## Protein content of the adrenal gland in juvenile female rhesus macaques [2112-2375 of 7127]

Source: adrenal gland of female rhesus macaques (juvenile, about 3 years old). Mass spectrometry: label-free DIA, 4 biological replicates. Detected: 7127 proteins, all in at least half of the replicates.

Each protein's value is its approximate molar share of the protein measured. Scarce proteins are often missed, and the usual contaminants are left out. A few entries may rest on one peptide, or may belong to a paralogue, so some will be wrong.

id	protein id	description	amount (ppm)	detected in
PRKAA1	F7HR71	5'-AMP-activated protein kinase catalytic subunit alpha-1	31	4/4
RECQL	F7G353	ATP-dependent DNA helicase	31	4/4
FAF2	A0A1D5QU10	FAS-associated factor 2	31	4/4
HGS	F7EWU7	Hepatocyte growth factor-regulated tyrosine kinase substrate	31	4/4
EFL1	F7ECF1	Elongation factor like GTPase 1	31	4/4
SKIC8	F7DDS1	Superkiller complex protein 8	31	4/4
ABAT	A0A1D5QSB1	4-aminobutyrate aminotransferase	31	4/4
FKBP10	F7H5Q0	peptidylprolyl isomerase	31	4/4
EGK_00754	G7MGZ5	Epidermal growth factor receptor substrate 15	31	4/4
PPP2R2A	A0A1D5Q7K8	Serine/threonine-protein phosphatase 2A 55 kDa regulatory subunit B	31	4/4
GALNS	F7DJ55	N-acetylgalactosamine-6-sulfatase	31	4/4
BRD4	F7FHI3	Bromodomain containing 4	31	4/4
H9FN79	H9FN79		31	4/4
ARHGAP18	F6W8H8	Rho GTPase-activating protein 18	31	4/4
FAM82A2	H9ZAR0	Regulator of microtubule dynamics protein 3	30	4/4
A0A1D5QMY6	A0A1D5QMY6		30	4/4
A0A1D5QDL5	A0A1D5QDL5		30	3/4
F6SHW5	F6SHW5		30	4/4
MTAP	F6RQL9	S-methyl-5'-thioadenosine phosphorylase	30	4/4
RPRD1B	F6ZTV4	Regulation of nuclear pre-mRNA domain-containing protein	30	4/4
SMARCA2	A0A1D5Q2T8	SWI/SNF related, matrix associated, actin dependent regulator of chromatin, subfamily a, member 2	30	4/4
LMF2	H9ZF63	Lipase maturation factor	30	4/4
GMPPA	A0A1D5QED6	Mannose-1-phosphate guanylyltransferase regulatory subunit alpha	30	4/4
PSMD12	F6UPI2	26S proteasome non-ATPase regulatory subunit 12	30	4/4
YIPF5	F7HEG6	Protein YIPF	30	4/4
F7H3K9	F7H3K9		30	4/4
F7EEB8	F7EEB8		30	4/4
GALK1	F7DF76	Galactokinase	30	4/4
VPS13A	F7AQS2	Vacuolar protein sorting 13 homolog A	30	4/4
A0A1D5R6A0	A0A1D5R6A0		30	4/4
MRPL18	F7DDE3	Large ribosomal subunit protein uL18m	30	4/4
CSDE1	F6VGQ4	Cold shock domain-containing protein E1	30	4/4
A0A1D5RIY4	A0A1D5RIY4		30	4/4
CNP	A0A1D5R6V1	2',3'-cyclic-nucleotide 3'-phosphodiesterase	30	4/4
A0A1D5QMF5	A0A1D5QMF5		30	4/4
ACOT7	A0A1D5QII6	palmitoyl-CoA hydrolase	30	4/4
A0A1D5QLA4	A0A1D5QLA4		30	4/4
CCDC134	F7C028	Coiled-coil domain containing 134	30	4/4
TMOD3	F7C5M5	Tropomodulin-3	30	4/4
TMED1	F7GWE0	Transmembrane p24 trafficking protein 1	30	4/4
EGK_01830	G7MF07	Complement factor H	30	4/4
DAG1	F6RU72	Dystroglycan 1	30	4/4
ATP6V1D	F7EFE2	V-type proton ATPase subunit D	30	4/4
NCKAP1	F7BW72	Nck-associated protein 1	30	4/4
F6YMY6	F6YMY6		30	4/4
EGK_05904	G7NBU8	Large ribosomal subunit protein bL21m	30	4/4
PNKD	F6UP48	Probable thioesterase PNKD	30	4/4
GIT1	A0A1D5QJ24	GIT ArfGAP 1	30	4/4
EIF5A	A0A1D5Q0G5	Eukaryotic translation initiation factor 5A	30	4/4
H9FPV3	H9FPV3		30	4/4
MYO6	A0A1D5QGD8	Unconventional myosin-VI	30	4/4
F6WRZ0	F6WRZ0		30	4/4
A0A1D5QGA4	A0A1D5QGA4		30	4/4
POGLUT1	F7GYD9	Protein O-glucosyltransferase 1	30	4/4
A0A1D5QFQ1	A0A1D5QFQ1		30	4/4
RABL3	G7MKF5	Rab-like protein 3	30	4/4
RAD54L2	A0A1D5Q8I1	Helicase ARIP4	30	4/4
SEC61B	F7B5P3	Protein transport protein Sec61 subunit beta	30	4/4
RBM45	F6UTG6	RNA-binding protein 45	30	4/4
PPAT	F7GPV9	Amidophosphoribosyltransferase	30	4/4
LGALS3	F7ETJ8	Galectin	29	4/4
A0A1D5QD61	A0A1D5QD61		29	4/4
LOC716188	F7BTR7	Nipsnap homolog 3B	29	4/4
A0A1D5R8P4	A0A1D5R8P4		29	4/4
F7ADC4	F7ADC4		29	4/4
CAVIN2	F7BLE8	Caveolae associated protein 2	29	4/4
FMOD	F7FA56	Fibromodulin	29	4/4
ACSS1	H9G0U1	Acetyl-coenzyme A synthetase	29	4/4
A0A1D5Q9F0	A0A1D5Q9F0		29	4/4
SMU1	F6WPA8	WD40 repeat-containing protein SMU1	29	4/4
A0A1D5Q1B2	A0A1D5Q1B2		29	4/4
BABAM1	F6SMG8	BRISC and BRCA1-A complex member 1	29	3/4
MRPS17	A0A1D5Q4H5	Small ribosomal subunit protein uS17m	29	4/4
CARS2	H9F349	Probable cysteine--tRNA ligase, mitochondrial	29	4/4
I2CT87	I2CT87		29	4/4
A0A1D5QGW3	A0A1D5QGW3		29	4/4
DPY30	F7GJI8	Protein dpy-30 homolog	29	4/4
PRPS2	H9EPZ0	Ribose-phosphate pyrophosphokinase 2	29	4/4
CNPY4	F6YGW4	Canopy FGF signaling regulator 4	29	4/4
A0A1D5R483	A0A1D5R483		29	4/4
MSI2	F6WWK2	Musashi RNA binding protein 2	29	4/4
COPS5	F7H142	COP9 signalosome complex subunit 5	29	4/4
CHMP5	A0A1D5Q4W1	Charged multivesicular body protein 5	29	4/4
EGK_17277	G7MW73	Phospholipid-transporting ATPase	29	4/4
SCIN	F6T8Z7	Scinderin	29	4/4
FLOT2	F7ECQ7	Flotillin	29	4/4
CRYL1	F6S471	L-gulonate 3-dehydrogenase	29	4/4
ERICH4	F6Z1E5	2-oxoisovalerate dehydrogenase subunit alpha	29	4/4
GCLM	F6RLS0	Glutamate--cysteine ligase regulatory subunit	29	4/4
EML4	A0A1D5RAU7	Echinoderm microtubule-associated protein-like 4	29	4/4
A0A1D5QKE3	A0A1D5QKE3		29	4/4
F7CYX8	F7CYX8		29	4/4
ALG2	A0A1D5Q4X5	Alpha-1,3/1,6-mannosyltransferase ALG2	29	4/4
RHOC	H9FMN7	Rho-related GTP-binding protein RhoC	29	4/4
LOC114669858	F7B6Y1	Creatine kinase U-type, mitochondrial	29	4/4
RBPMS	F6YR91	RNA binding protein, mRNA processing factor	29	4/4
GET4	H9FVN4	Golgi to ER traffic protein 4 homolog	29	4/4
PDLIM1	F6YRD0	PDZ and LIM domain 1	29	4/4
MTR	F6T0P5	Methionine synthase	29	4/4
SYNJ2BP	H9EVA3	Synaptojanin-2-binding protein	29	4/4
EPS15L1	A0A1D5QFR2	Epidermal growth factor receptor substrate 15-like 1	29	4/4
OCRL	F7EWY7	Inositol polyphosphate 5-phosphatase OCRL	29	4/4
MTCH1	F6RSL8	Mitochondrial carrier homolog 1	28	4/4
LANCL2	F6Q9A7	LanC-like protein 2	28	4/4
TF	F7DHR8	Serotransferrin	28	4/4
LRPAP1	F7DRI7	LDL receptor related protein associated protein 1	28	4/4
TSPAN3	A0A1D5Q7T5	Tetraspanin	28	3/4
PLBD1	F6TC57	Phospholipase B-like	28	4/4
CSNK2B	F7BB79	Casein kinase II subunit beta	28	4/4
GMFB	H9FT52	Glia maturation factor	28	4/4
RERG	F7BP34	Ras-related and estrogen-regulated growth inhibitor	28	3/4
GNAI1	F7EZT2	Guanine nucleotide-binding protein G(i) subunit alpha-1	28	4/4
EGK_15287	G7MQ76	Alpha-L-fucosidase	28	4/4
MRPS34	H9YV76	28S ribosomal protein S34, mitochondrial	28	4/4
USP3	A0A1D5Q8X9	Ubiquitin carboxyl-terminal hydrolase	28	3/4
PDCD10	F6V3C0	Programmed cell death 10	28	4/4
CCAR1	F6TNW6	Cell division cycle and apoptosis regulator protein 1	28	4/4
F6VB85	F6VB85		28	4/4
STK39	A0A1D5QYW9	non-specific serine/threonine protein kinase	28	4/4
MRC1	F6PK24	Macrophage mannose receptor 1	28	4/4
MRPS22	A0A1D5QV35	Mitochondrial ribosomal protein S22	28	4/4
F7FLB4	F7FLB4		28	4/4
NUDT2	F7HCE0	Bis(5'-nucleosyl)-tetraphosphatase [asymmetrical]	28	4/4
ITIH1	A0A1D5Q6N1	Inter-alpha-trypsin inhibitor heavy chain H1	28	4/4
DCAF8	F7DQC9	Peroxisomal biogenesis factor 19	28	4/4
SNX27	F7CIG2	Sorting nexin-27	28	4/4
GPS1	A0A1D5QKK3	COP9 signalosome complex subunit 1	28	4/4
EGK_06335	G7NDJ4	Very-long-chain 3-oxoacyl-CoA reductase	28	4/4
EGK_10180	G7NLB9	Deoxyribonuclease-2-alpha	28	4/4
DTD1	F6SFP9	D-aminoacyl-tRNA deacylase	28	4/4
F6T624	F6T624		28	4/4
A0A1D5R3U7	A0A1D5R3U7		28	4/4
CALCOCO1	F7AA22	Calcium-binding and coiled-coil domain-containing protein 1	28	3/4
CMC1	A0A1D5R8Q1	COX assembly mitochondrial protein	28	4/4
ITGB4	F7DF99	Integrin beta	28	4/4
GGCT	F7E821	Gamma-glutamylcyclotransferase	28	4/4
CLINT1	F7B3Z0	Clathrin interactor 1	28	4/4
EGK_16567	G7MU92	Microtubule-associated protein 1B	28	4/4
COQ6	A0A1D5RHW5	Ubiquinone biosynthesis monooxygenase COQ6, mitochondrial	28	4/4
FOXK1	F6WXZ2	Forkhead box protein K1	28	4/4
TOP2B	A0A1D5R7M0	DNA topoisomerase 2	28	4/4
ADSL	H9F8L9	Adenylosuccinate lyase	28	4/4
F6T0Z6	F6T0Z6		28	4/4
MPV17	F6XUI6	Mitochondrial inner membrane protein Mpv17	28	3/4
A0A1D5R708	A0A1D5R708		28	4/4
PRPH	F7GW66	Vimentin	27	4/4
A0A1D5Q0P9	A0A1D5Q0P9		27	4/4
A0A1D5R7B1	A0A1D5R7B1		27	4/4
MARS2	F7HR31	Methionine--tRNA ligase, mitochondrial	27	4/4
CAPS	F7HI93	Calcyphosin	27	4/4
UCHL5	F7FMN7	Ubiquitin carboxyl-terminal hydrolase	27	4/4
F7HET5	F7HET5		27	4/4
ESYT2	A0A1D5QLN6	Extended synaptotagmin-2	27	4/4
PECAM1	H9FVR0	Platelet endothelial cell adhesion molecule	27	4/4
TBL2	A0A1D5QEB7	Transducin beta like 2	27	4/4
A0A1D5QQL7	A0A1D5QQL7		27	4/4
PXN	A0A1D5RC46	Paxillin	27	4/4
DCTN4	F7AQ61	Dynactin subunit 4	27	4/4
SUMF2	F7DUL2	Sulfatase modifying factor 2	27	4/4
EGK_10807	G7NN21	SUMO-activating enzyme subunit 1	27	4/4
RAB34	F7F6Z6	Ras-related protein Rab-34	27	4/4
KNG1	A0A1D5RJ77	Kininogen 1	27	4/4
CNRIP1	F7G8D9	CB1 cannabinoid receptor-interacting protein 1	27	4/4
TJP1	H9FZ35	Zona occludens protein 1	27	4/4
ABCF1	A0A1D5QHA7	ATP binding cassette subfamily F member 1	27	4/4
A0A1D5R2C0	A0A1D5R2C0		27	4/4
EIF2B3	F7GGU0	Translation initiation factor eIF2B subunit gamma	27	4/4
SARS2	H9EXI9	Serine--tRNA ligase, mitochondrial	27	4/4
TRAPPC6B	A0A1D5Q1H0	Trafficking protein particle complex subunit 6B	27	4/4
PTRHD1	F7ACR1	peptidyl-tRNA hydrolase	27	4/4
NDUFV3	F7G588	NADH:ubiquinone oxidoreductase subunit V3	27	4/4
SYP	F6VGB3	Synaptophysin	27	4/4
ADI1	F6QS54	Acireductone dioxygenase	27	4/4
PIGS	F6V7D0	Phosphatidylinositol glycan anchor biosynthesis class S	27	4/4
PRPF31	F6X6X6	U4/U6 small nuclear ribonucleoprotein Prp31	27	4/4
DARS2	F6UXG7	Aspartate--tRNA ligase, mitochondrial	27	4/4
F6Q1W7	F6Q1W7		27	4/4
F6Z628	F6Z628		27	3/4
PEX11G	F6Z2T2	Peroxisomal biosis factor 11 gamma	27	3/4
NUDT9	G7MTD1	ADP-ribose pyrophosphatase, mitochondrial	27	4/4
RAB3B	F7APB8	Ras-related protein Rab-3	27	4/4
CAV3	F6Y316	Caveolin	27	3/4
HS1BP3	H9EXH5	HCLS1-binding protein 3	27	4/4
STAR	I0FIM1	Steroidogenic acute regulatory protein, mitochondrial	27	4/4
KHDRBS2	G7MPN8	KH domain-containing, RNA-binding, signal transduction-associated protein 2	27	4/4
CSMD1	F6QBJ4	CUB and Sushi multiple domains 1	27	3/4
EGK_00174	G7MGK6	DnaJ homolog subfamily C member 11	27	4/4
CPNE8	A0A1D5QVL9	Copine 8	27	4/4
EGK_11564	G7ML30	Inter-alpha-trypsin inhibitor heavy chain 4	27	4/4
MCAT	F6SUC4	Malonyl-CoA-acyl carrier protein transacylase, mitochondrial	26	4/4
EGK_10058	G7NNB7	G-protein coupled receptors family 1 profile domain-containing protein	26	4/4
F6RD69	F6RD69		26	4/4
ARPC1A	H9FNS7	Actin-related protein 2/3 complex subunit	26	4/4
EGK_20044	G7N130	Cilia- and flagella-associated protein 43	26	3/4
VPS26B	A0A1D5Q748	VPS26, retromer complex component B	26	4/4
TWF2	F6UZG1	Twinfilin actin binding protein 2	26	4/4
PNPLA8	F7H763	Calcium-independent phospholipase A2-gamma	26	4/4
EGK_17842	G7MVZ2	Protein unc-45 homolog A	26	4/4
MBL1	F7H263	Mannose-binding protein C	26	4/4
TOR1AIP2	F7CN23	Torsin A interacting protein 2	26	4/4
CTNNBL1	F7HE23	Beta-catenin-like protein 1	26	4/4
RMDN2	F6SF31	Regulator of microtubule dynamics protein 2	26	4/4
BRK1	H9Z3A3	Protein BRICK1	26	4/4
EGK_00864	G7MHJ1	Hyaluronan/mRNA-binding protein domain-containing protein	26	4/4
EGK_04815	G7N8Z1	ATP-binding cassette sub-family B member 6	26	4/4
PPOX	F6WU54	Protoporphyrinogen oxidase	26	4/4
EGK_19734	G7N264	Small ribosomal subunit protein bS16m	26	4/4
A0A1D5Q808	A0A1D5Q808		26	4/4
F7B2E3	F7B2E3		26	4/4
PITPNB	F7G7C4	Phosphatidylinositol transfer protein beta isoform	26	4/4
VAMP3	F6YMH2	Vesicle associated membrane protein 3	26	4/4
HECA	F6U5H3	Hdc homolog, cell cycle regulator	26	4/4
ARMCX1	F7HDD4	Armadillo repeat containing X-linked 1	26	4/4
A0A1D5QKA9	A0A1D5QKA9		26	4/4
A0A1D5QGH4	A0A1D5QGH4	Protein scribble homolog	26	4/4
INMT	F7HSK5	Indolethylamine N-methyltransferase isoform 1	26	4/4
DLG1	F6VPE3	Disks large homolog 1	26	4/4
NDRG3	H9ESC4	NDRG family member 3	26	4/4
A0A1D5QG31	A0A1D5QG31		26	4/4
TMEM70	F6VNP9	Transmembrane protein 70	26	4/4
A0A1D5Q0R1	A0A1D5Q0R1		26	4/4
COQ8A	F7F8M4	Atypical kinase COQ8A, mitochondrial	26	4/4
A0A1D5QKX0	A0A1D5QKX0		26	4/4
EGK_09969	G7NMJ4	tRNA-dihydrouridine(47) synthase [NAD(P)(+)]	26	4/4
NUP155	A0A1D5QL31	Nuclear pore complex protein Nup155	26	4/4
C14H11orf68	A0A1D5QRN8	Basophilic leukemia-expressed protein Bles03	26	4/4
NUDT5	A0A1D5Q9Q5	ADP-sugar pyrophosphatase	26	4/4
ASTE1	F7DBN4	Asteroid homolog 1	26	3/4
HNMT	I0FKM0	Histamine N-methyltransferase	26	4/4
PCYT1A	F7GU13	choline-phosphate cytidylyltransferase	26	4/4
BCKDHB	F6QJG4	3-methyl-2-oxobutanoate dehydrogenase (2-methylpropanoyl-transferring)	26	4/4
CREB1	F6Z7F5	cAMP responsive element binding protein 1	26	4/4
ISCU	A0A1D5RCM1	Iron-sulfur cluster assembly enzyme ISCU	26	4/4
NECTIN2	A0A1D5R5U5	Nectin cell adhesion molecule 2	26	4/4
CKAP4	I0FNS0	Cytoskeleton-associated protein 4	26	4/4
PLGRKT	F7HNT6	Plasminogen receptor with a C-terminal lysine	26	4/4
GPM6A	F7H2U5	Neuronal membrane glycoprotein M6-a	26	4/4
ATP1B3	F6WUB1	Sodium/potassium-transporting ATPase subunit beta	26	4/4
LBR	F7EBC6	Delta(14)-sterol reductase LBR	26	4/4
F7EVM9	F7EVM9		26	4/4
EGK_02217	G7N495	Laminin subunit alpha-5	25	3/4
EGK_00555	F7GY61	ADP-ribosylhydrolase ARH3	25	4/4
A0A1D5Q1T0	A0A1D5Q1T0		25	2/4
A0A1D5QTB6	A0A1D5QTB6		25	4/4
A0A1D5R6T2	A0A1D5R6T2		25	4/4
RMND1	F7H660	Required for meiotic nuclear division 1 homolog	25	4/4
YWHAH	F6RIX6	14-3-3 protein eta	25	4/4
EGK_17651	G7MY48	Pyruvate kinase	25	4/4
F6SI61	F6SI61		25	4/4
MRPS11	F7GG48	Small ribosomal subunit protein uS11m	25	4/4
ANKFY1	A0A1D5QTD3	Rabankyrin-5	25	4/4
PTK2B	G7N0R8	Protein-tyrosine kinase 2-beta	25	4/4
F7CBR8	F7CBR8		25	3/4
BOLA2	H9F2J9	BolA-like protein 2	25	4/4
F6Y5F5	F6Y5F5		25	4/4
SFXN5	A0A1D5R390	Sidoreflexin	25	4/4
EGK_05989	G7NC77	Dr1-associated corepressor	25	4/4
TIMM21	F7FB39	Mitochondrial import inner membrane translocase subunit Tim21	25	4/4
PHPT1	H9ER03	14 kDa phosphohistidine phosphatase	25	4/4
EGK_02313	G7N4K9	Double-stranded RNA-binding protein Staufen homolog 1	25	4/4
COCH	F6XMZ4	Cochlin	25	4/4
ANKRD46	A0A1D5QKQ1	Ankyrin repeat domain 46	25	3/4
CHD5	F6Z8A7	Chromodomain helicase DNA binding protein 5	25	4/4
F6ZV06	F6ZV06		25	4/4